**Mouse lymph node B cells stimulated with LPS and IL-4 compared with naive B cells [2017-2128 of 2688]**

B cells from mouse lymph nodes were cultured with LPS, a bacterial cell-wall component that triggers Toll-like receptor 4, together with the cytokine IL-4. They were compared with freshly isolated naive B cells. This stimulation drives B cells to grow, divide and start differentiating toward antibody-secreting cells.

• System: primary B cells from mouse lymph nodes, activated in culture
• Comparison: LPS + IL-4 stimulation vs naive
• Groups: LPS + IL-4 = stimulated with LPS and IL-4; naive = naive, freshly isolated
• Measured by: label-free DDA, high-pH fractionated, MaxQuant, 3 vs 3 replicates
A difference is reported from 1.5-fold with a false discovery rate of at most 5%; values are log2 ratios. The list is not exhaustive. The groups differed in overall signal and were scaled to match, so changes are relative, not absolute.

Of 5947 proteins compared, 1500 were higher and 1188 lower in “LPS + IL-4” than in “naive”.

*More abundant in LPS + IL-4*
{"gene": "Mrpl54", "description": "Large ribosomal subunit protein mL54", "log2_fold_change": "+1.1", "consistent_replicates": "3/3"}
{"gene": "Pum1", "description": "Pumilio homolog 1", "log2_fold_change": "+1.1", "consistent_replicates": "3/3"}
{"gene": "Otud4", "description": "OTU domain-containing protein 4", "log2_fold_change": "+1.1", "consistent_replicates": "3/3"}
{"gene": "Metap2", "description": "Methionine aminopeptidase 2", "log2_fold_change": "+1.1", "consistent_replicates": "3/3"}
{"gene": "Ndufs4", "description": "NADH dehydrogenase [ubiquinone] iron-sulfur protein 4, mitochondrial", "log2_fold_change": "+1.1", "consistent_replicates": "3/3"}
{"gene": "Gspt1", "description": "Eukaryotic peptide chain release factor GTP-binding subunit ERF3A", "log2_fold_change": "+1.1", "consistent_replicates": "3/3"}
{"gene": "Ccs", "description": "Copper chaperone for superoxide dismutase", "log2_fold_change": "+1.1", "consistent_replicates": "3/3"}
{"gene": "Utp18", "description": "U3 small nucleolar RNA-associated protein 18 homolog", "log2_fold_change": "+1.1", "consistent_replicates": "3/3"}
{"gene": "Oga", "description": "Protein O-GlcNAcase", "log2_fold_change": "+1.1", "consistent_replicates": "3/3"}
{"gene": "Rpl27", "description": "Large ribosomal subunit protein eL27", "log2_fold_change": "+1.1", "consistent_replicates": "3/3"}
{"gene": "Rpl6", "description": "Large ribosomal subunit protein eL6", "log2_fold_change": "+1.1", "consistent_replicates": "3/3"}
{"gene": "Birc6", "description": "Dual E2 ubiquitin-conjugating enzyme/E3 ubiquitin-protein ligase BIRC6", "log2_fold_change": "+1.1", "consistent_replicates": "3/3"}
{"gene": "Abcb8", "description": "Mitochondrial potassium channel ATP-binding subunit", "log2_fold_change": "+1.1", "consistent_replicates": "3/3"}
{"gene": "Ankle2", "description": "Ankyrin repeat and LEM domain-containing protein 2", "log2_fold_change": "+1.1", "consistent_replicates": "3/3"}
{"gene": "Nol9", "description": "Polynucleotide 5'-hydroxyl-kinase NOL9", "log2_fold_change": "+1.1", "consistent_replicates": "3/3"}
{"gene": "Strap", "description": "Serine-threonine kinase receptor-associated protein", "log2_fold_change": "+1.1", "consistent_replicates": "3/3"}
{"gene": "Gtpbp4", "description": "GTP-binding protein 4", "log2_fold_change": "+1.1", "consistent_replicates": "3/3"}
{"gene": "Derl1", "description": "Derlin-1", "log2_fold_change": "+1.1", "consistent_replicates": "3/3"}
{"gene": "Rplp0", "description": "Large ribosomal subunit protein uL10", "log2_fold_change": "+1.1", "consistent_replicates": "3/3"}
{"gene": "Agfg1", "description": "Arf-GAP domain and FG repeat-containing protein 1", "log2_fold_change": "+1.1", "consistent_replicates": "3/3"}
{"gene": "Mapk8", "description": "Mitogen-activated protein kinase 8", "log2_fold_change": "+1.1", "consistent_replicates": "3/3"}
{"gene": "Rpap1", "description": "RNA polymerase II-associated protein 1", "log2_fold_change": "+1.1", "consistent_replicates": "3/3"}
{"gene": "Eif4e", "description": "Eukaryotic translation initiation factor 4E", "log2_fold_change": "+1.1", "consistent_replicates": "3/3"}
{"gene": "Sugt1", "description": "Protein SGT1 homolog", "log2_fold_change": "+1.1", "consistent_replicates": "3/3"}
{"gene": "Top3b", "description": "DNA topoisomerase 3-beta-1", "log2_fold_change": "+1.1", "consistent_replicates": "3/3"}
{"gene": "Unc45a", "description": "Protein unc-45 homolog A", "log2_fold_change": "+1.1", "consistent_replicates": "3/3"}
{"gene": "Rpl36", "description": "Large ribosomal subunit protein eL36", "log2_fold_change": "+1.1", "consistent_replicates": "3/3"}
{"gene": "Mrps7", "description": "Small ribosomal subunit protein uS7m", "log2_fold_change": "+1.1", "consistent_replicates": "3/3"}
{"gene": "Eif4h", "description": "Eukaryotic translation initiation factor 4H", "log2_fold_change": "+1.1", "consistent_replicates": "3/3"}
{"gene": "Wbp4", "description": "WW domain-binding protein 4", "log2_fold_change": "+1.1", "consistent_replicates": "3/3"}
{"gene": "Ankhd1", "description": "Ankyrin repeat and KH domain containing 1", "log2_fold_change": "+1.1", "consistent_replicates": "3/3"}
{"gene": "Mrpl19", "description": "Large ribosomal subunit protein bL19m", "log2_fold_change": "+1.1", "consistent_replicates": "3/3"}
{"gene": "Taco1", "description": "Translational activator of cytochrome c oxidase 1", "log2_fold_change": "+1.1", "consistent_replicates": "3/3"}
{"gene": "Sepsecs", "description": "O-phosphoseryl-tRNA(Sec) selenium transferase", "log2_fold_change": "+1.1", "consistent_replicates": "3/3"}
{"gene": "Ubap2l", "description": "Ubiquitin-associated protein 2-like", "log2_fold_change": "+1.1", "consistent_replicates": "3/3"}
{"gene": "Parp10", "description": "Protein mono-ADP-ribosyltransferase PARP10", "log2_fold_change": "+1.1", "consistent_replicates": "3/3"}
{"gene": "Rpl23a", "description": "Large ribosomal subunit protein uL23", "log2_fold_change": "+1.1", "consistent_replicates": "3/3"}
{"gene": "Ube2f", "description": "NEDD8-conjugating enzyme UBE2F", "log2_fold_change": "+1.1", "consistent_replicates": "3/3"}
{"gene": "Ddx3x/D1Pas1", "description": "ATP-dependent RNA helicase DDX3X", "log2_fold_change": "+1.1", "consistent_replicates": "3/3"}
{"gene": "Tex30", "description": "Testis-expressed protein 30", "log2_fold_change": "+1.1", "consistent_replicates": "3/3"}
{"gene": "Nbn", "description": "Nibrin", "log2_fold_change": "+1.1", "consistent_replicates": "3/3"}
{"gene": "Atp2a2", "description": "Sarcoplasmic/endoplasmic reticulum calcium ATPase 2", "log2_fold_change": "+1.1", "consistent_replicates": "3/3"}
{"gene": "Phax", "description": "Phosphorylated adapter RNA export protein", "log2_fold_change": "+1.1", "consistent_replicates": "3/3"}
{"gene": "Rpl7l1", "description": "Large ribosomal subunit protein uL30-like 1", "log2_fold_change": "+1.1", "consistent_replicates": "3/3"}
{"gene": "Larp4b", "description": "La-related protein 4B", "log2_fold_change": "+1.1", "consistent_replicates": "3/3"}
{"gene": "Rcl1", "description": "RNA 3'-terminal phosphate cyclase-like protein", "log2_fold_change": "+1.1", "consistent_replicates": "3/3"}
{"gene": "Ecpas", "description": "Proteasome adapter and scaffold protein ECM29", "log2_fold_change": "+1.1", "consistent_replicates": "3/3"}
{"gene": "Ascc1", "description": "Activating signal cointegrator 1 complex subunit 1", "log2_fold_change": "+1.1", "consistent_replicates": "3/3"}
{"gene": "Dis3l2", "description": "DIS3-like exonuclease 2", "log2_fold_change": "+1.1", "consistent_replicates": "3/3"}
{"gene": "Mrpl23", "description": "Large ribosomal subunit protein uL23m", "log2_fold_change": "+1.1", "consistent_replicates": "3/3"}
{"gene": "Gnl2", "description": "Nucleolar GTP-binding protein 2", "log2_fold_change": "+1.1", "consistent_replicates": "3/3"}
{"gene": "Prrc2c", "description": "Protein PRRC2C", "log2_fold_change": "+1.1", "consistent_replicates": "3/3"}
{"gene": "Dhx36", "description": "ATP-dependent DNA/RNA helicase DHX36", "log2_fold_change": "+1.1", "consistent_replicates": "3/3"}
{"gene": "H2-K1", "description": "H-2 class I histocompatibility antigen, K-B alpha chain", "log2_fold_change": "+1.1", "consistent_replicates": "3/3"}
{"gene": "Naa10", "description": "N-alpha-acetyltransferase 10", "log2_fold_change": "+1.1", "consistent_replicates": "3/3"}
{"gene": "Hspa9", "description": "Stress-70 protein, mitochondrial", "log2_fold_change": "+1.1", "consistent_replicates": "3/3"}

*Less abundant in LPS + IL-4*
{"symbol": "Rad23a", "protein": "UV excision repair protein RAD23 homolog A", "log2_fold_change": -0.8, "consistent_replicates": "3/3"}
{"symbol": "Ptma", "protein": "Prothymosin alpha", "log2_fold_change": -0.8, "consistent_replicates": "3/3"}
{"symbol": "Pax5", "protein": "Paired box protein Pax-5", "log2_fold_change": -0.8, "consistent_replicates": "3/3"}
{"symbol": "Gpd2", "protein": "Glycerol-3-phosphate dehydrogenase, mitochondrial", "log2_fold_change": -0.8, "consistent_replicates": "3/3"}
{"symbol": "Them6", "protein": "Protein THEM6", "log2_fold_change": -0.8, "consistent_replicates": "3/3"}
{"symbol": "Hadhb", "protein": "Trifunctional enzyme subunit beta, mitochondrial", "log2_fold_change": -0.8, "consistent_replicates": "3/3"}
{"symbol": "Fcsk", "protein": "L-fucose kinase", "log2_fold_change": -0.8, "consistent_replicates": "3/3"}
{"symbol": "Strbp", "protein": "Spermatid perinuclear RNA-binding protein", "log2_fold_change": -0.8, "consistent_replicates": "3/3"}
{"symbol": "Rab21", "protein": "Ras-related protein Rab-21", "log2_fold_change": -0.8, "consistent_replicates": "3/3"}
{"symbol": "Glod4", "protein": "Glyoxalase domain-containing protein 4", "log2_fold_change": -0.8, "consistent_replicates": "3/3"}
{"symbol": "Slc25a20", "protein": "Mitochondrial carnitine/acylcarnitine carrier protein", "log2_fold_change": -0.8, "consistent_replicates": "3/3"}
{"symbol": "Tpm4", "protein": "Tropomyosin alpha-4 chain", "log2_fold_change": -0.8, "consistent_replicates": "3/3"}
{"symbol": "Cfl1", "protein": "Cofilin-1", "log2_fold_change": -0.8, "consistent_replicates": "3/3"}
{"symbol": "Vps11", "protein": "Vacuolar protein sorting-associated protein 11 homolog", "log2_fold_change": -0.8, "consistent_replicates": "3/3"}
{"symbol": "Dnajc8", "protein": "DnaJ homolog subfamily C member 8", "log2_fold_change": -0.8, "consistent_replicates": "3/3"}
{"symbol": "Gimap4", "protein": "GTPase IMAP family member 4", "log2_fold_change": -0.8, "consistent_replicates": "3/3"}
{"symbol": "Malt1", "protein": "Mucosa-associated lymphoid tissue lymphoma translocation protein 1 homolog", "log2_fold_change": -0.8, "consistent_replicates": "3/3"}
{"symbol": "Plcl2", "protein": "Inactive phospholipase C-like protein 2", "log2_fold_change": -0.8, "consistent_replicates": "3/3"}
{"symbol": "Madd", "protein": "MAP kinase-activating death domain protein", "log2_fold_change": -0.8, "consistent_replicates": "3/3"}
{"symbol": "Stk4", "protein": "Serine/threonine-protein kinase 4", "log2_fold_change": -0.8, "consistent_replicates": "3/3"}
{"symbol": "Banf1", "protein": "Barrier-to-autointegration factor", "log2_fold_change": -0.8, "consistent_replicates": "3/3"}
{"symbol": "Smarcc2", "protein": "SWI/SNF complex subunit SMARCC2", "log2_fold_change": -0.8, "consistent_replicates": "3/3"}
{"symbol": "Unk", "protein": "RING finger protein unkempt homolog", "log2_fold_change": -0.8, "consistent_replicates": "3/3"}
{"symbol": "Frmd8", "protein": "FERM domain-containing protein 8", "log2_fold_change": -0.8, "consistent_replicates": "3/3"}
{"symbol": "Wars2", "protein": "Tryptophan--tRNA ligase, mitochondrial", "log2_fold_change": -0.8, "consistent_replicates": "3/3"}
{"symbol": "Uprt", "protein": "Uracil phosphoribosyltransferase homolog", "log2_fold_change": -0.8, "consistent_replicates": "3/3"}
{"symbol": "Aldh4a1", "protein": "Delta-1-pyrroline-5-carboxylate dehydrogenase, mitochondrial", "log2_fold_change": -0.8, "consistent_replicates": "3/3"}
{"symbol": "Ppil4", "protein": "Peptidyl-prolyl cis-trans isomerase-like 4", "log2_fold_change": -0.8, "consistent_replicates": "3/3"}
{"symbol": "Rab5b", "protein": "Ras-related protein Rab-5B", "log2_fold_change": -0.8, "consistent_replicates": "3/3"}
{"symbol": "Acot2", "protein": "Acyl-coenzyme A thioesterase 2, mitochondrial", "log2_fold_change": -0.8, "consistent_replicates": "3/3"}
{"symbol": "Limd2", "protein": "LIM domain-containing protein 2", "log2_fold_change": -0.8, "consistent_replicates": "3/3"}
{"symbol": "Lipe", "protein": "Hormone-sensitive lipase", "log2_fold_change": -0.8, "consistent_replicates": "3/3"}
{"symbol": "Zmym2", "protein": "Zinc finger MYM-type protein 2", "log2_fold_change": -0.8, "consistent_replicates": "3/3"}
{"symbol": "Gltp", "protein": "Glycolipid transfer protein", "log2_fold_change": -0.8, "consistent_replicates": "3/3"}
{"symbol": "Elmo1", "protein": "Engulfment and cell motility protein 1", "log2_fold_change": -0.8, "consistent_replicates": "3/3"}
{"symbol": "Tbl1xr1", "protein": "F-box-like/WD repeat-containing protein TBL1XR1", "log2_fold_change": -0.8, "consistent_replicates": "3/3"}
{"symbol": "Gimap5", "protein": "GTPase IMAP family member 5", "log2_fold_change": -0.8, "consistent_replicates": "3/3"}
{"symbol": "Cmtr1", "protein": "Cap-specific mRNA (nucleoside-2'-O-)-methyltransferase 1", "log2_fold_change": -0.8, "consistent_replicates": "3/3"}
{"symbol": "Arpc3", "protein": "Actin-related protein 2/3 complex subunit 3", "log2_fold_change": -0.8, "consistent_replicates": "3/3"}
{"symbol": "Vasp", "protein": "Vasodilator-stimulated phosphoprotein", "log2_fold_change": -0.8, "consistent_replicates": "3/3"}
{"symbol": "Acads", "protein": "Short-chain specific acyl-CoA dehydrogenase, mitochondrial", "log2_fold_change": -0.8, "consistent_replicates": "3/3"}
{"symbol": "Rap1gds1", "protein": "Rap1 GTPase-GDP dissociation stimulator 1", "log2_fold_change": -0.8, "consistent_replicates": "3/3"}
{"symbol": "Gyg1", "protein": "Glycogenin-1", "log2_fold_change": -0.8, "consistent_replicates": "3/3"}
{"symbol": "Nfya", "protein": "Nuclear transcription factor Y subunit alpha", "log2_fold_change": -0.8, "consistent_replicates": "3/3"}
{"symbol": "Hsdl1", "protein": "Inactive hydroxysteroid dehydrogenase-like protein 1", "log2_fold_change": -0.8, "consistent_replicates": "3/3"}
{"symbol": "Atp5mg", "protein": "ATP synthase F(0) complex subunit g, mitochondrial", "log2_fold_change": -0.8, "consistent_replicates": "3/3"}
{"symbol": "Aida", "protein": "Axin interactor, dorsalization-associated protein", "log2_fold_change": -0.8, "consistent_replicates": "3/3"}
{"symbol": "Hcfc1", "protein": "Host cell factor 1", "log2_fold_change": -0.8, "consistent_replicates": "3/3"}
{"symbol": "Lsm4", "protein": "U6 snRNA-associated Sm-like protein LSm4", "log2_fold_change": -0.8, "consistent_replicates": "3/3"}
{"symbol": "Etfdh", "protein": "Electron transfer flavoprotein-ubiquinone oxidoreductase, mitochondrial", "log2_fold_change": -0.8, "consistent_replicates": "3/3"}
{"symbol": "Stat6", "protein": "Signal transducer and transcription activator 6", "log2_fold_change": -0.8, "consistent_replicates": "3/3"}
{"symbol": "Rcc2", "protein": "Protein RCC2", "log2_fold_change": -0.8, "consistent_replicates": "3/3"}
{"symbol": "Cpsf7", "protein": "Cleavage and polyadenylation specificity factor subunit 7", "log2_fold_change": -0.8, "consistent_replicates": "3/3"}
{"symbol": "Ccm2", "protein": "Cerebral cavernous malformations protein 2 homolog", "log2_fold_change": -0.8, "consistent_replicates": "3/3"}
{"symbol": "Pcf11", "protein": "Pre-mRNA cleavage complex 2 protein Pcf11", "log2_fold_change": -0.8, "consistent_replicates": "3/3"}
{"symbol": "Bcl2l13", "protein": "Bcl-2-like protein 13", "log2_fold_change": -0.7, "consistent_replicates": "3/3"}